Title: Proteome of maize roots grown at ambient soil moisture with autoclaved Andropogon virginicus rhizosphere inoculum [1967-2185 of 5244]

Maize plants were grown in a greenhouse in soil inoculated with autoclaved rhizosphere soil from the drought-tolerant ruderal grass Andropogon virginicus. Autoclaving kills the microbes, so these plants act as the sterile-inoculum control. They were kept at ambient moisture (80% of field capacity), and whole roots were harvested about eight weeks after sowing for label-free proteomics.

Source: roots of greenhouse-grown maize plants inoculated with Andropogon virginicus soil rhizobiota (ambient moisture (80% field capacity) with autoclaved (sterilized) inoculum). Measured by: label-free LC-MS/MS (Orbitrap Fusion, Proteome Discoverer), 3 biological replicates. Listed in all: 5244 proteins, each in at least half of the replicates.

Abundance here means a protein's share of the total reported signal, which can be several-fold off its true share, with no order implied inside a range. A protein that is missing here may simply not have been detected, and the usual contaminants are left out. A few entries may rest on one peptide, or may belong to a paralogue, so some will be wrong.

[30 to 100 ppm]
A0A317Y400 (Purple acid phosphatase); A0A317Y5V1 (submitted name: Acylpyruvase FAHD1, mitochondrial); A0A317Y608 (Pyruvate kinase); A0A3L6DCA7 (Beta-ketoacyl-[acyl-carrier-protein] synthase I); A0A3L6DJC6 (submitted name: Fructokinase-1); A0A3L6DJG0 (Chitinase); A0A3L6DKN8 (submitted name: Patellin-5); A0A3L6DPS3 (Signal recognition particle 54 kDa protein); A0A3L6DR64 (submitted name: Cysteine protease XCP2); A0A3L6DRJ5 (submitted name: Chaperone protein dnaJ 10); A0A3L6DU80 (submitted name: Putative mannose-1-phosphate guanylyltransferase 3); A0A3L6DWG4 (submitted name: Triphosphate tunel metalloenzyme 3); A0A3L6E147 (submitted name: Uncharacterized protein); A0A3L6E5I1 (submitted name: Protein HEADING DATE 3A); A0A3L6E994 (submitted name: Serine-threonine kinase receptor-associated protein); A0A3L6EA09 (submitted name: Cytochrome c); A0A3L6EMM0 (submitted name: Uncharacterized protein); A0A3L6EPN0 (submitted name: Very-long-chain 3-oxoacyl-CoA reductase 1); A0A3L6ERT4 (submitted name: Kynurenine formamidase); A0A3L6ESH1 (Delta-aminolevulinic acid dehydratase); A0A3L6FVW4 (submitted name: SNF1-related protein kinase regulatory subunit gamma-1); A0A3L6G2P7; AKR1_3 (submitted name: Putative aldo-keto reductase 1); ALDH2B4 (submitted name: Aldehyde dehydrogenase family 2 member B4, mitochondrial); At3g47520_1 (Malate dehydrogenase); At5g01610_5 (DUF538 family protein); At5g44440_0 (submitted name: Berberine bridge enzyme-like 28); B4F8H9 (PALP domain-containing protein); B4FB16 (Heparanase-like protein 1).
B4FSJ2 (Elongation factor Tu); B6SHU4 (Histone H2B); B6SLU8 (PEBP (Phosphatidylethanolamine-binding protein) family protein); B6ST94 (submitted name: Syntaxin 23); B6SWW8 (submitted name: LysM receptor-like kinase); B6SXT6 (submitted name: Gibberellin receptor GID1L2); B6SYY0 (submitted name: Beta-fructofuranosidase, insoluble isoenzyme 7); B6SZG2 (submitted name: Chitinase 1); B6T1X9 (Uncharacterized protein); B6T599 (submitted name: Protein usf); B6T649 (submitted name: Heat shock 22 kDa protein); B6T7V7 (DUF679 domain membrane protein 2); B6TE01 (submitted name: Myosin-like protein); B6TE57 (submitted name: IQ calmodulin-binding motif family protein); B6TFL8 (Uricase); B6TH29 (submitted name: Cell division protein ftsZ); B6TNX7 (Proteasome subunit alpha type); B6TPW4 (submitted name: Eukaryotic translation initiation factor 2 beta subunit); B6TTI9 (submitted name: Cytochrome b5); B6TU74 (DJ-1/PfpI domain-containing protein); B6TZD9 (submitted name: Eukaryotic translation initiation factor 4B); B6U543 (submitted name: Versicolorin reductase); B6UGU8 (Indole-3-glycerol-phosphate synthase); B6UHC0 (submitted name: Acyl-peptide hydrolase-like); B7ZYF5 (Uncharacterized protein); B8A0H1 (flavonoid 3'-monooxygenase); BABL_2 (submitted name: Chemocyanin); BSD5 (submitted name: BSD domain-containing protein); BZ1_1 (Glycosyltransferase).
C0P9K2 (Heat shock 70 kDa protein, mitochondrial); C0PA67 (Tubulin beta chain); C0PMS6 (DUF4057 domain-containing protein); CAX2_2 (Glucan endo-1,3-beta-D-glucosidase); CCAR2 (submitted name: Cell cycle and apoptosis regulator protein 2); CESA4_0 (submitted name: Cellulose synthase A catalytic subunit 4); CHIT2_1 (submitted name: Chitinase 2); CRRSP55_1 (submitted name: Cysteine-rich repeat secretory protein 55); DBB1_1 (Cysteine dioxygenase); EFTS (Elongation factor Ts, mitochondrial); ephA_2 (submitted name: Epoxide hydrolase A); Ephx2_0 (submitted name: Bifunctional epoxide hydrolase 2); HISN7 (Histidinol-phosphatase); HPA (submitted name: Histidinol-phosphate aminotransferase, chloroplastic); K7UAY1 (Protein kinase domain-containing protein); LOC100191234 (Diaminopimelate epimerase); LOC100191939 (Phosphoinositide phospholipase C); LOC100192029 (Glucan endo-1,3-beta-D-glucosidase); LOC100192688 (COP9 signalosome complex subunit 4); LOC100192699 (Dolichyl-diphosphooligosaccharide--protein glycotransferase); LOC100192877 (submitted name: Anthocyanidin 3-O-glucosyltransferase); LOC100192989 (submitted name: Ras-related protein ARA-3); LOC100216611 (Protein kinase domain-containing protein); LOC100272844 (Glutathione peroxidase); LOC100272882 (submitted name: Adaptin ear-binding coat-associated protein 1); LOC100273265 (submitted name: Calcium-dependent lipid-binding (CaLB domain) family protein); LOC100273340 (Glycine cleavage system H protein); LOC100273395 (submitted name: Putative plant SNARE 13); LOC100273666 (Histone H2A).
LOC100273684 (Importin subunit alpha); LOC100273971 (submitted name: Nuclear pore complex protein NUP50A); LOC100274092 (Dolichyl-diphosphooligosaccharide--protein glycosyltransferase 48 kDa subunit); LOC100274105 (submitted name: Outer membrane OMP85 family protein); LOC100274280 (Signal peptidase complex subunit 3); LOC100274322 (Glycosyltransferase); LOC100274420 (submitted name: Seed gene 3); LOC100274493 (Folate gamma-glutamyl hydrolase); LOC100275140 (Uncharacterized protein); LOC100276316 (submitted name: DCD (Development and Cell Death) domain protein); LOC100276377 (Oxidoreductase family protein); LOC100277067 (submitted name: 2-oxoglutarate (2OG) and Fe(II)-dependent oxygenase superfamily protein); LOC100277507 (3-hydroxyisobutyrate dehydrogenase-like 1, mitochondrial); LOC100277604 (Uncharacterized protein); LOC100279417 (WAT1-related protein); LOC100279780 (Coatomer subunit gamma); LOC100279843 (submitted name: 26S proteasome regulatory subunit 4 homolog A); LOC100279845 (submitted name: DNA-(Apurinic or apyrimidinic site) lyase 2); LOC100280363 (submitted name: Vesicle-associated protein 1-1); LOC100280528 (submitted name: OB-fold nucleic acid binding domain containing protein); LOC100280821 (Proteasome subunit beta); LOC100280839 (submitted name: Polygalacturonase inhibitor); LOC100280890 (submitted name: Putative calcium-binding protein CML50); LOC100281571 (2-isopropylmalate synthase); LOC100281927 (Trehalose-phosphatase); LOC100282099 (PRA1 family protein); LOC100282167 (submitted name: Fibrillarin-2); LOC100282222 (submitted name: Polyubiquitin 2); LOC100282285 (submitted name: Prefoldin 6).
LOC100282419 (Tryptophanyl-tRNA synthetase); LOC100282524 (submitted name: Ran-binding protein 1); LOC100282580 (submitted name: Putative DEAD-box ATP-dependent RNA helicase family protein); LOC100282636 (submitted name: HSP40/DnaJ peptide-binding protein); LOC100282890 (submitted name: ABC transporter G family member 5); LOC100283176 (submitted name: Stress responsive protein); LOC100283257 (Glutathione peroxidase); LOC100283360 (submitted name: Plant UBX domain-containing protein 4); LOC100283584 (submitted name: Polyadenylate-binding protein 3); LOC100283928 (submitted name: RNA-binding (RRM/RBD/RNP motifs) family protein); LOC100284207 (submitted name: Glycine-rich protein2); LOC100285645 (submitted name: Lipid transfer protein1); LOC100286087 (submitted name: Isoamyl acetate-hydrolyzing esterase); LOC100381640 (ER membrane protein complex subunit 4); LOC100381905 (Clustered mitochondria protein homolog); LOC100382230 (submitted name: Cupredoxin superfamily protein); LOC100382880 (submitted name: Cell division cycle protein 48); LOC100383495 (Peroxidase); LOC100383555 (Peptidylprolyl isomerase); LOC100384449 (submitted name: Protein arginine N-methyltransferase PRMT10); LOC100384498 (submitted name: RNA-binding KH domain-containing protein); LOC100501115 (Transmembrane 9 superfamily member); LOC100502041 (Dirigent protein); LOC100856982 (submitted name: Mitochondrial import receptor subunit TOM22); LOC103630319 (submitted name: Mannosylglycoprotein endo-beta-mannosidase); LOC103631772 (Component of oligomeric Golgi complex 4); LOC103632918 (submitted name: Nuclear pore complex protein NUP155); LOC103635755 (submitted name: Protein LIGHT-DEPENDENT SHORT HYPOCOTYLS 5); LOC103642212 (submitted name: Harpin inducing protein).
LOC103652726 (submitted name: Benzoxazinone synthesis5); LOC103653008 (Germin-like protein); LOC541836 (submitted name: Glutathione S-transferase); LOC542725 (RRM domain-containing protein); LOCLOC100382176 (submitted name: Pentatricopeptide (PPR) repeat-containing protein-like); LOGL7 (Cytokinin riboside 5'-monophosphate phosphoribohydrolase); MAP1A_0 (Methionine aminopeptidase); MDAR4_1 (submitted name: Monodehydroascorbate reductase 4, peroxisomal); O81482 (Eukaryotic translation initiation factor isoform 4E-2); Orphan136 (Protein-serine/threonine phosphatase); Os04g0452000 (Protein-serine/threonine phosphatase); Os05g0239150_0 (submitted name: Zinc finger BED domain-containing protein RICESLEEPER 1); Os10g0113000_1 (submitted name: Putative NAD(P)H-dependent oxidoreductase 1); P49174 (Beta-fructofuranosidase, cell wall isozyme); PAT_0 (submitted name: Bifunctional aspartate aminotransferase and glutamate/aspartate-prephenate aminotransferase); PNSL5_0 (Peptidyl-prolyl cis-trans isomerase); pp2c-1 (Protein-serine/threonine phosphatase); PRA1B1 (PRA1 family protein); PSD2 (Phosphatidylserine decarboxylase proenzyme 2); SNX1_0 (submitted name: Sorting nexin 1); SOT5_0 (Sulfotransferase); spag1a (submitted name: Sperm-associated antigen 1A); TPS6_1 (Trehalose-phosphatase); TSA (Tryptophan synthase); ZEAMMB73_Zm00001d002388 (alpha-1,2-Mannosidase); ZEAMMB73_Zm00001d007214 (submitted name: Mitochondrial import inner membrane translocase subunit TIM44-2); ZEAMMB73_Zm00001d007508 (CCT-theta); ZEAMMB73_Zm00001d009212 (submitted name: Dihydrolipoyl dehydrogenase); ZEAMMB73_Zm00001d010887 (Serine/threonine-protein phosphatase).
ZEAMMB73_Zm00001d011100 (Eukaryotic translation initiation factor 3 subunit F); ZEAMMB73_Zm00001d013242 (submitted name: Ankyrin repeat family protein); ZEAMMB73_Zm00001d013995 (submitted name: Peptide-N4-(N-acetyl-beta-glucosaminyl)asparagine amidase A protein); ZEAMMB73_Zm00001d014280 (submitted name: RNA-binding (RRM/RBD/RNP motifs) family protein); ZEAMMB73_Zm00001d014343 (submitted name: U1 snRNP); ZEAMMB73_Zm00001d016402 (Coatomer subunit beta'); ZEAMMB73_Zm00001d016408 (Cysteine-rich transmembrane CYSTM domain-containing protein); ZEAMMB73_Zm00001d016619 (Cytochrome b-c1 complex subunit Rieske, mitochondrial); ZEAMMB73_Zm00001d018145 (submitted name: Presequence protease 2 chloroplastic/mitochondrial); ZEAMMB73_Zm00001d021965 (Peroxidase); ZEAMMB73_Zm00001d022502 (Exocyst complex component Sec8); ZEAMMB73_Zm00001d026610 (Dihydroorotate dehydrogenase (quinone), mitochondrial); ZEAMMB73_Zm00001d031013 (submitted name: Methylcrotonoyl-CoA carboxylase subunit alpha); ZEAMMB73_Zm00001d031847 (Structural maintenance of chromosomes protein); ZEAMMB73_Zm00001d033228 (Ornithine aminotransferase); ZEAMMB73_Zm00001d033554 (submitted name: Succinate dehydrogenase12); ZEAMMB73_Zm00001d034914 (submitted name: Protein EXPORTIN 1A); ZEAMMB73_Zm00001d037453 (Reticulon-like protein); ZEAMMB73_Zm00001d037599 (Kinesin-like protein); ZEAMMB73_Zm00001d038541 (submitted name: Histone-lysine N-methyltransferase H3 lysine-9 specific SUVH3); ZEAMMB73_Zm00001d039221 (Nucleoside diphosphate kinase); ZEAMMB73_Zm00001d039287 (submitted name: VHS domain-containing protein); ZEAMMB73_Zm00001d039512 (Phosphotransferase); ZEAMMB73_Zm00001d041657 (submitted name: OSJNBa0024J22.14-like protein); ZEAMMB73_Zm00001d042088 (OMPdecase); ZEAMMB73_Zm00001d043693 (submitted name: Casein kinase 1-like protein 2); ZEAMMB73_Zm00001d045555 (Dolichyl-diphosphooligosaccharide--protein glycosyltransferase subunit DAD1); ZEAMMB73_Zm00001d047428 (submitted name: CDPK-related kinase 1); ZEAMMB73_Zm00001d048452 (Uncharacterized protein).
ZEAMMB73_Zm00001d048529 (submitted name: Developmentally-regulated GTP-binding protein 2); ZEAMMB73_Zm00001d049683 (L-gulonolactone oxidase); ZEAMMB73_Zm00001d050428 (submitted name: Glyceraldehyde-3-phosphate deHaseN1); ZEAMMB73_Zm00001d053197 (submitted name: Nuclear speckle RNA-binding protein A); ZEAMMB73_Zm00001d053919 (submitted name: Histone deacetylase complex subunit SAP18); Zm00014a_006355 (Uncharacterized protein); Zm00014a_008797 (Uncharacterized protein); Zm00014a_022670 (submitted name: Histone-binding protein N1/N2); Zm00014a_023252 (Ubiquitin-fold modifier-conjugating enzyme 1); Zm00014a_026499 (Chorismate mutase); Zm00014a_032676 (Purple acid phosphatase); Zm00014a_039281 (Diphosphomevalonate decarboxylase); Zm00014a_042653 (submitted name: KH domain-containing protein); Zm00014a_043787 (submitted name: Protein IQ-DOMAIN 32); Zm00014a_044410 (Sialidase domain-containing protein); ZmGR2a (ZmGR2a protein).